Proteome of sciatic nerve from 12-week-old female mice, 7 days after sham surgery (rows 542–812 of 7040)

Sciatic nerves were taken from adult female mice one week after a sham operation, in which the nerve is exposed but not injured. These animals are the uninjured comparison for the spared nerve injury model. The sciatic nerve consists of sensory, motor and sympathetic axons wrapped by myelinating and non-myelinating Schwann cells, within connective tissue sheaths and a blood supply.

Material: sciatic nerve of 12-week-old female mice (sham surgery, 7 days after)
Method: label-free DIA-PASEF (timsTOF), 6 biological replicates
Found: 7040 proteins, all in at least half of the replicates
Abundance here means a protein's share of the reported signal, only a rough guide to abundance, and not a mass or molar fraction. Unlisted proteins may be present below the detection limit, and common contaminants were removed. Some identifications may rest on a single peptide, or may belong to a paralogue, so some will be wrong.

Copb2 – Coatomer subunit beta' [O55029]: 0.033%
Cct5 – T-complex protein 1 subunit epsilon [P80316]: 0.033%
Phb2 – Prohibitin-2 [O35129]: 0.033%
Snx6 – Sorting nexin-6 [Q6P8X1]: 0.033%
Prdx4 – Peroxiredoxin-4 [O08807]: 0.032%
Plekha4 – Pleckstrin homology domain-containing family A member 4 [Q8VC98]: 0.032%
Actr1a/Actr1b – Alpha-centractin [P61164]: 0.032%
Septin8 – Septin-8 [Q8CHH9]: 0.032%
Rab14 – Ras-related protein Rab-14 [Q91V41]: 0.032%
Rala/Ralb – Ras-related protein Ral-A [P63321]: 0.032%
Phb1 – Prohibitin 1 [P67778]: 0.032%
Slc2a1 – Solute carrier family 2, facilitated glucose transporter member 1 [P17809]: 0.032%
Rpl11 – Large ribosomal subunit protein uL5 [Q9CXW4]: 0.032%
Psma1 – Proteasome subunit alpha type-1 [Q9R1P4]: 0.032%
Ap2s1 – AP-2 complex subunit sigma [P62743]: 0.032%
Stx1b – Syntaxin-1B [P61264]: 0.032%
Fh – Fumarate hydratase, mitochondrial [P97807]: 0.032%
Capza1/Capza2 – F-actin-capping protein subunit alpha-1 [P47753]: 0.032%
Ndufs7 – NADH dehydrogenase [ubiquinone] iron-sulfur protein 7, mitochondrial [Q9DC70]: 0.032%
Hpca/Hpcal1 – Neuron-specific calcium-binding protein hippocalcin [P84075]: 0.032%
Idh2 – Isocitrate dehydrogenase [NADP], mitochondrial [P54071]: 0.032%
Tcp1 – T-complex protein 1 subunit alpha [P11983]: 0.032%
Gars1 – Glycine--tRNA ligase [Q9CZD3]: 0.032%
Aqp1 – Aquaporin-1 [Q02013]: 0.031%
Lima1 – LIM domain and actin-binding protein 1 [Q9ERG0]: 0.031%
Atp6v1b1/Atp6v1b2 – V-type proton ATPase subunit B, kidney isoform [Q91YH6]: 0.031%
Txndc5 – Thioredoxin domain-containing protein 5 [Q91W90]: 0.031%
Arpc2 – Actin-related protein 2/3 complex subunit 2 [Q9CVB6]: 0.031%
Ube2v1/Ube2v2 – Ubiquitin-conjugating enzyme E2 variant 1 [Q9CZY3]: 0.031%
Atp5f1c – ATP synthase F(1) complex subunit gamma, mitochondrial [Q91VR2]: 0.031%
Psmb4 – Proteasome subunit beta type-4 [P99026]: 0.031%
Rps7 – Small ribosomal subunit protein eS7 [P62082]: 0.031%
Cmpk1 – UMP-CMP kinase [Q9DBP5]: 0.031%
Rps5 – Small ribosomal subunit protein uS7 [P97461]: 0.031%
Cldn19 – Claudin-19 [Q9ET38]: 0.031%
Ehd4 – EH domain-containing protein 4 [Q9EQP2]: 0.031%
Dld – Dihydrolipoyl dehydrogenase, mitochondrial [O08749]: 0.031%
Ssr1 – Translocon-associated protein subunit alpha [Q9CY50]: 0.031%
Fbln5 – Fibulin-5 [Q9WVH9]: 0.031%
Eif5a/Eif5a2 – Eukaryotic translation initiation factor 5A-1 [P63242]: 0.031%
Septin9 – Septin-9 [Q80UG5]: 0.031%
Rpl3 – Large ribosomal subunit protein uL3 [P27659]: 0.031%
Esd – S-formylglutathione hydrolase [Q9R0P3]: 0.03%
Akap12 – A-kinase anchor protein 12 [Q9WTQ5]: 0.03%
Nsf – Vesicle-fusing ATPase [P46460]: 0.03%
Pgm1 – Phosphoglucomutase-1 [Q9D0F9]: 0.03%
Tmed9 – Transmembrane emp24 domain-containing protein 9 [Q99KF1]: 0.03%
Ube2d2/Ube2d2b/Ube2d3 – Ubiquitin-conjugating enzyme E2 D2 [P62838]: 0.03%
Rpn2 – Dolichyl-diphosphooligosaccharide--protein glycosyltransferase subunit 2 [Q9DBG6]: 0.03%
Cct6a – T-complex protein 1 subunit zeta [P80317]: 0.03%
Cct8 – T-complex protein 1 subunit theta [P42932]: 0.03%
Rufy3 – Protein RUFY3 [Q9D394]: 0.03%
Atp6v1b2 – V-type proton ATPase subunit B, brain isoform [P62814]: 0.03%
Aldh9a1 – 4-trimethylaminobutyraldehyde dehydrogenase [Q9JLJ2]: 0.03%
Iqgap1 – Ras GTPase-activating-like protein IQGAP1 [Q9JKF1]: 0.03%
Rtcb – RNA-splicing ligase RtcB homolog [Q99LF4]: 0.03%
Hnrnpm – Heterogeneous nuclear ribonucleoprotein M [Q9D0E1]: 0.03%
Rpl37a – Large ribosomal subunit protein eL43 [P61514]: 0.03%
Atp5po – ATP synthase peripheral stalk subunit OSCP, mitochondrial [Q9DB20]: 0.03%
Ndufa4 – Cytochrome c oxidase subunit NDUFA4 [Q62425]: 0.03%
Tmem43 – Transmembrane protein 43 [Q9DBS1]: 0.03%
Otub1 – Ubiquitin thioesterase OTUB1 [Q7TQI3]: 0.029%
Rpl35a – Large ribosomal subunit protein eL33 [O55142]: 0.029%
Ybx1 – Y-box-binding protein 1 [P62960]: 0.029%
Anxa7 – Annexin A7 [Q07076]: 0.029%
Lrrc59 – Leucine-rich repeat-containing protein 59 [Q922Q8]: 0.029%
Hnrnpc – Heterogeneous nuclear ribonucleoproteins C1/C2 [Q9Z204]: 0.029%
Eif1a/Eif1ax – Eukaryotic translation initiation factor 1A [Q60872]: 0.029%
Hprt1 – Hypoxanthine-guanine phosphoribosyltransferase [P00493]: 0.029%
Rrbp1 – Ribosome-binding protein 1 [Q99PL5]: 0.029%
Psma5 – Proteasome subunit alpha type-5 [Q9Z2U1]: 0.029%
Hnrnpab – Heterogeneous nuclear ribonucleoprotein A/B [Q99020]: 0.029%
Psmb6 – Proteasome subunit beta type-6 [Q60692]: 0.029%
Arf5 – ADP-ribosylation factor 5 [P84084]: 0.029%
Hexb – Beta-hexosaminidase subunit beta [P20060]: 0.029%
S100a11 – Protein S100-A11 [P50543]: 0.029%
Gosr2 – Golgi SNAP receptor complex member 2 [O35166]: 0.029%
Prdx3 – Thioredoxin-dependent peroxide reductase, mitochondrial [P20108]: 0.029%
Itih3 – Inter-alpha-trypsin inhibitor heavy chain H3 [Q61704]: 0.029%
Ube2l3 – Ubiquitin-conjugating enzyme E2 L3 [P68037]: 0.029%
Col6a5 – Collagen alpha-5(VI) chain [A6H584]: 0.029%
Cd34 – Hematopoietic progenitor cell antigen CD34 [Q64314]: 0.029%
Ak3 – GTP:AMP phosphotransferase AK3, mitochondrial [Q9WTP7]: 0.028%
Clu – Clusterin [Q06890]: 0.028%
Sparc – SPARC [P07214]: 0.028%
Serpinb1a – Leukocyte elastase inhibitor A [Q9D154]: 0.028%
Dctn2 – Dynactin subunit 2 [Q99KJ8]: 0.028%
Slc44a1 – Choline transporter-like protein 1 [Q6X893]: 0.028%
Itih2 – Inter-alpha-trypsin inhibitor heavy chain H2 [Q61703]: 0.028%
Hrg – Histidine-rich glycoprotein [Q9ESB3]: 0.028%
Stk38 – Serine/threonine-protein kinase 38 [Q91VJ4]: 0.028%
Abcb9 – ABC-type oligopeptide transporter ABCB9 [Q9JJ59]: 0.028%
Sh3bgrl – Adapter Sh3bgrl [Q9JJU8]: 0.028%
Calu – Calumenin [O35887]: 0.028%
Tns1/Tns2/Tns3 – Tensin-1 [E9Q0S6]: 0.028%
Pura – Transcriptional activator protein Pur-alpha [P42669]: 0.028%
Blvrb – Flavin reductase (NADPH) [Q923D2]: 0.028%
Cyb5b – Cytochrome b5 type B [Q9CQX2]: 0.028%
Pdha1 – Pyruvate dehydrogenase E1 component subunit alpha, somatic form, mitochondrial [P35486]: 0.028%
Hspa9 – Stress-70 protein, mitochondrial [P38647]: 0.027%
Snca/Sncb – Alpha-synuclein [O55042]: 0.027%
Hnrnph1/Hnrnph2 – Heterogeneous nuclear ribonucleoprotein H [O35737]: 0.027%
Ptms – Parathymosin [Q9D0J8]: 0.027%
Adh5 – Alcohol dehydrogenase class-3 [P28474]: 0.027%
Srsf4/Srsf5/Srsf6 – Serine/arginine-rich splicing factor 4 [Q8VE97]: 0.027%
Psma6 – Proteasome subunit alpha type-6 [Q9QUM9]: 0.027%
Hadha – Trifunctional enzyme subunit alpha, mitochondrial [Q8BMS1]: 0.027%
Rnh1 – Ribonuclease inhibitor [Q91VI7]: 0.027%
Pfkp – ATP-dependent 6-phosphofructokinase, platelet type [Q9WUA3]: 0.027%
Serpinf2 – Alpha-2-antiplasmin [Q61247]: 0.027%
Tmx3 – Protein disulfide-isomerase TMX3 [Q8BXZ1]: 0.027%
Afm – Afamin [O89020]: 0.027%
Rab10 – Ras-related protein Rab-10 [P61027]: 0.027%
Dpysl5 – Dihydropyrimidinase-related protein 5 [Q9EQF6]: 0.027%
Ap2m1 – AP-2 complex subunit mu [P84091]: 0.027%
Rsu1 – Ras suppressor protein 1 [Q01730]: 0.027%
Crip2 – Cysteine-rich protein 2 [Q9DCT8]: 0.027%
Synm – Synemin [Q70IV5]: 0.027%
Cntnap1 – Contactin-associated protein 1 [O54991]: 0.027%
Tecr – Very-long-chain enoyl-CoA reductase [Q9CY27]: 0.027%
Nudt3 – Diphosphoinositol polyphosphate phosphohydrolase 1 [Q9JI46]: 0.027%
Actr2 – Actin-related protein 2 [P61161]: 0.027%
Naca: 0.027%
Ca2 – Carbonic anhydrase 2 [P00920]: 0.026%
Rpl10/Rpl10l – Large ribosomal subunit protein uL16 [Q6ZWV3]: 0.026%
Cpne6 – Copine-6 [Q9Z140]: 0.026%
Psma4 – Proteasome subunit alpha type-4 [Q9R1P0]: 0.026%
Sar1a/Sar1b – Small COPII coat GTPase SAR1A [P36536]: 0.026%
Ndufa8 – NADH dehydrogenase [ubiquinone] 1 alpha subcomplex subunit 8 [Q9DCJ5]: 0.026%
Ogdh – 2-oxoglutarate dehydrogenase complex component E1 [Q60597]: 0.026%
Ilk – Scaffold protein ILK [O55222]: 0.026%
Vtn – Vitronectin [P29788]: 0.026%
Hsd17b10 – 3-hydroxyacyl-CoA dehydrogenase type-2 [O08756]: 0.026%
Nes – Nestin [Q6P5H2]: 0.026%
Blmh – Bleomycin hydrolase [Q8R016]: 0.026%
Pnp – Purine nucleoside phosphorylase [P23492]: 0.026%
Ganab – Neutral alpha-glucosidase AB [Q8BHN3]: 0.026%
Srsf2 – Serine/arginine-rich splicing factor 2 [Q62093]: 0.026%
Paics – Bifunctional phosphoribosylaminoimidazole carboxylase/phosphoribosylaminoimidazole succinocarboxamide synthetase [Q9DCL9]: 0.026%
Sars1 – Serine--tRNA ligase, cytoplasmic [P26638]: 0.026%
Sgcd – Delta-sarcoglycan [P82347]: 0.026%
Vps35 – Vacuolar protein sorting-associated protein 35 [Q9EQH3]: 0.026%
Hp1bp3 – Heterochromatin protein 1-binding protein 3 [Q3TEA8]: 0.026%
Psmb1 – Proteasome subunit beta type-1 [O09061]: 0.026%
Plin3 – Perilipin-3 [Q9DBG5]: 0.026%
Nap1l1 – Nucleosome assembly protein 1-like 1 [P28656]: 0.026%
Add3 – Gamma-adducin [Q9QYB5]: 0.026%
Kif5a/Kif5b/Kif5c – Kinesin heavy chain isoform 5A [P33175]: 0.026%
Tufm – Elongation factor Tu, mitochondrial [Q8BFR5]: 0.026%
Cavin3 – Caveolae-associated protein 3 [Q91VJ2]: 0.025%
Slc44a2 – Choline transporter-like protein 2 [Q8BY89]: 0.025%
Hspa4 – Heat shock 70 kDa protein 4 [Q61316]: 0.025%
Acaca – Acetyl-CoA carboxylase 1 [Q5SWU9]: 0.025%
Anp32b – Acidic leucine-rich nuclear phosphoprotein 32 family member B [Q9EST5]: 0.025%
Sirt2 – NAD-dependent protein deacetylase sirtuin-2 [Q8VDQ8]: 0.025%
Cox6c – Cytochrome c oxidase subunit 6C [Q9CPQ1]: 0.025%
Tax1bp3 – Tax1-binding protein 3 [Q9DBG9]: 0.025%
Scrn1 – Secernin-1 [Q9CZC8]: 0.025%
Rps27 – Small ribosomal subunit protein eS27 [Q6ZWU9]: 0.025%
Rps24 – Small ribosomal subunit protein eS24 [P62849]: 0.025%
Nono/Sfpq – Non-POU domain-containing octamer-binding protein [Q99K48]: 0.025%
Cct3 – T-complex protein 1 subunit gamma [P80318]: 0.025%
Rpl30 – Large ribosomal subunit protein eL30 [P62889]: 0.025%
Anpep – Aminopeptidase N [P97449]: 0.025%
Acadm – Medium-chain specific acyl-CoA dehydrogenase, mitochondrial [P45952]: 0.025%
Tmpo: 0.025%
Prkcb – Protein kinase C beta type [P68404]: 0.025%
Dusp15 – Dual specificity protein phosphatase 15 [Q8R4V2]: 0.025%
Adam10 – Disintegrin and metalloproteinase domain-containing protein 10 [O35598]: 0.025%
Vcan – Versican core protein [Q62059]: 0.025%
Mif – Macrophage migration inhibitory factor [P34884]: 0.025%
Tars1 – Threonine--tRNA ligase 1, cytoplasmic [Q9D0R2]: 0.025%
Nup93 – Nuclear pore complex protein Nup93 [Q8BJ71]: 0.025%
Anp32a – Acidic leucine-rich nuclear phosphoprotein 32 family member A [O35381]: 0.024%
Acadl – Long-chain specific acyl-CoA dehydrogenase, mitochondrial [P51174]: 0.024%
Eprs1 – Bifunctional glutamate/proline--tRNA ligase [Q8CGC7]: 0.024%
Maoa – Amine oxidase [flavin-containing] A [Q64133]: 0.024%
Nap1l4 – Nucleosome assembly protein 1-like 4 [Q78ZA7]: 0.024%
Psap – Prosaposin [Q61207]: 0.024%
Fmod – Fibromodulin [P50608]: 0.024%
Atp2b1/Atp2b4 – Plasma membrane calcium-transporting ATPase 1 [G5E829]: 0.024%
Aars1 – Alanine--tRNA ligase, cytoplasmic [Q8BGQ7]: 0.024%
Copa – Coatomer subunit alpha [Q8CIE6]: 0.024%
Rbm3 – RNA-binding protein 3 [O89086]: 0.024%
Atp2a1/Atp2a2 – Sarcoplasmic/endoplasmic reticulum calcium ATPase 1 [Q8R429]: 0.024%
Mtpn – Myotrophin [P62774]: 0.024%
Hsph1 – Heat shock protein 105 kDa [Q61699]: 0.024%
Ndufs1 – NADH-ubiquinone oxidoreductase 75 kDa subunit, mitochondrial [Q91VD9]: 0.024%
Niban2 – Protein Niban 2 [Q8R1F1]: 0.024%
Cct2 – T-complex protein 1 subunit beta [P80314]: 0.024%
Eif2s1 – Eukaryotic translation initiation factor 2 subunit 1 [Q6ZWX6]: 0.024%
Atp6v1e1 – V-type proton ATPase subunit E 1 [P50518]: 0.024%
Rufy1/Rufy2/Rufy3 – RUN and FYVE domain-containing protein 1 [Q8BIJ7]: 0.024%
Ahcyl1/Ahcyl2 – S-adenosylhomocysteine hydrolase-like protein 1 [Q80SW1]: 0.024%
Sec61b – Protein transport protein Sec61 subunit beta [Q9CQS8]: 0.024%
Rap1b – Ras-related protein Rap-1b [Q99JI6]: 0.024%
Rcn1 – Reticulocalbin-1 [Q05186]: 0.024%
Atp2a2 – Sarcoplasmic/endoplasmic reticulum calcium ATPase 2 [O55143]: 0.024%
Acyp2 – Acylphosphatase-2 [P56375]: 0.024%
Pea15 – Astrocytic phosphoprotein PEA-15 [Q62048]: 0.024%
Orm1/Orm2 – Alpha-1-acid glycoprotein 1 [Q60590]: 0.023%
Mlec – Malectin [Q6ZQI3]: 0.023%
Dars1 – Aspartate--tRNA ligase, cytoplasmic [Q922B2]: 0.023%
Ap2a1/Ap2a2 – AP-2 complex subunit alpha-1 [P17426]: 0.023%
Ranbp1 – Ran-specific GTPase-activating protein [P34022]: 0.023%
Map6 – Microtubule-associated protein 6 [Q7TSJ2]: 0.023%
Vdac3 – Non-selective voltage-gated ion channel VDAC3 [Q60931]: 0.023%
Rplp1 – Large ribosomal subunit protein P1 [P47955]: 0.023%
Ppp3ca/Ppp3cb – Protein phosphatase 3 catalytic subunit alpha [P63328]: 0.023%
Sorbs1 – Sorbin and SH3 domain-containing protein 1 [Q62417]: 0.023%
Lamp2 – Lysosome-associated membrane glycoprotein 2 [P17047]: 0.023%
Sec22b – Vesicle-trafficking protein SEC22b [O08547]: 0.023%
Gatd3 – Glutamine amidotransferase-like class 1 domain-containing protein 3, mitochondrial [Q9D172]: 0.023%
Cfh – Complement factor H [P06909]: 0.023%
Sptb – Spectrin beta chain, erythrocytic [P15508]: 0.023%
Nptn – Neuroplastin [P97300]: 0.023%
Dhx9 – ATP-dependent RNA helicase A [O70133]: 0.023%
Islr – Immunoglobulin superfamily containing leucine-rich repeat protein [Q6GU68]: 0.023%
Sec61a1/Sec61a2 – Protein transport protein Sec61 subunit alpha isoform 1 [P61620]: 0.023%
Mtmr1 – Phosphatidylinositol-3-phosphate phosphatase MTMR1 [Q9Z2C4]: 0.023%
Psmb7 – Proteasome subunit beta type-7 [P70195]: 0.023%
Serpina1e – Alpha-1-antitrypsin 1-5 [Q00898]: 0.023%
Apoa4 – Apolipoprotein A-IV [P06728]: 0.022%
Ddost – Dolichyl-diphosphooligosaccharide--protein glycosyltransferase 48 kDa subunit [O54734]: 0.022%
Faim – Fas apoptotic inhibitory molecule 1 [Q9WUD8]: 0.022%
Rbmx/Rbmxl1 – RNA-binding motif protein, X chromosome [Q9WV02]: 0.022%
Ak1 – Adenylate kinase isoenzyme 1 [Q9R0Y5]: 0.022%
Sdha – Succinate dehydrogenase [ubiquinone] flavoprotein subunit, mitochondrial [Q8K2B3]: 0.022%
Parva – Alpha-parvin [Q9EPC1]: 0.022%
Rab18 – Ras-related protein Rab-18 [P35293]: 0.022%
Rps26 – Small ribosomal subunit protein eS26 [P62855]: 0.022%
Ugp2 – UTP--glucose-1-phosphate uridylyltransferase [Q91ZJ5]: 0.022%
Prkca – Protein kinase C alpha type [P20444]: 0.022%
Atp5mf – ATP synthase F(0) complex subunit f, mitochondrial [P56135]: 0.022%
Dennd4b – DENN domain-containing protein 4B [Q3U1Y4]: 0.022%
Cd44 – CD44 antigen [P15379]: 0.022%
Rpl24 – Large ribosomal subunit protein eL24 [Q8BP67]: 0.022%
Pls3 – Plastin-3 [Q99K51]: 0.022%
Cand1 – Cullin-associated NEDD8-dissociated protein 1 [Q6ZQ38]: 0.022%
Hpcal1 – Hippocalcin-like protein 1 [P62748]: 0.022%
Ppp1ca/Ppp1cb/Ppp1cc – Serine/threonine-protein phosphatase PP1-alpha catalytic subunit [P62137]: 0.022%
Col12a1 – Collagen alpha-1(XII) chain [Q60847]: 0.022%
Psmd11 – 26S proteasome non-ATPase regulatory subunit 11 [Q8BG32]: 0.022%
Rps21 – Small ribosomal subunit protein eS21 [Q9CQR2]: 0.022%
Rab6a/Rab6b – Ras-related protein Rab-6A [P35279]: 0.022%
Aldh6a1 – Methylmalonate-semialdehyde/malonate-semialdehyde dehydrogenase [acylating], mitochondrial [Q9EQ20]: 0.022%
Arcn1 – Coatomer subunit delta [Q5XJY5]: 0.022%
Arpc3 – Actin-related protein 2/3 complex subunit 3 [Q9JM76]: 0.022%
H2-D1: 0.022%
G6pdx – Glucose-6-phosphate 1-dehydrogenase X [Q00612]: 0.022%
Rhog – Rho-related GTP-binding protein RhoG [P84096]: 0.022%
Dlst – Dihydrolipoyllysine-residue succinyltransferase component of 2-oxoglutarate dehydrogenase complex, mitochondrial [Q9D2G2]: 0.022%
Basp1 – Brain acid soluble protein 1 [Q91XV3]: 0.022%
Ndufa13 – NADH dehydrogenase [ubiquinone] 1 alpha subcomplex subunit 13 [Q9ERS2]: 0.022%
Pgrmc2 – Membrane-associated progesterone receptor component 2 [Q80UU9]: 0.022%
Mgst1 – Microsomal glutathione S-transferase 1 [Q91VS7]: 0.022%
Coro1b – Coronin-1B [Q9WUM3]: 0.022%
Hsd17b12 – Very-long-chain 3-oxoacyl-CoA reductase [O70503]: 0.022%
Ddt – D-dopachrome decarboxylase [O35215]: 0.022%
Mcpt1/Mcpt4 – Mast cell protease 1 [P11034]: 0.022%
Atp5if1 – ATPase inhibitor, mitochondrial [O35143]: 0.021%
Cnpy2 – Protein canopy homolog 2 [Q9QXT0]: 0.021%
Pc – Pyruvate carboxylase, mitochondrial [Q05920]: 0.021%
Psmb5 – Proteasome subunit beta type-5 [O55234]: 0.021%
Ppp2ca/Ppp2cb – Serine/threonine-protein phosphatase 2A catalytic subunit alpha isoform [P63330]: 0.021%
Cops2 – COP9 signalosome complex subunit 2 [P61202]: 0.021%
Art3 – Ecto-ADP-ribosyltransferase 3 [Q8R2G4]: 0.021%
A2m/Pzp – Alpha-2-macroglobulin-P [Q6GQT1]: 0.021%
Slc25a12 – Electrogenic aspartate/glutamate antiporter SLC25A12, mitochondrial [Q8BH59]: 0.021%
Syncrip – Heterogeneous nuclear ribonucleoprotein Q [Q7TMK9]: 0.021%
Psmd2 – 26S proteasome non-ATPase regulatory subunit 2 [Q8VDM4]: 0.021%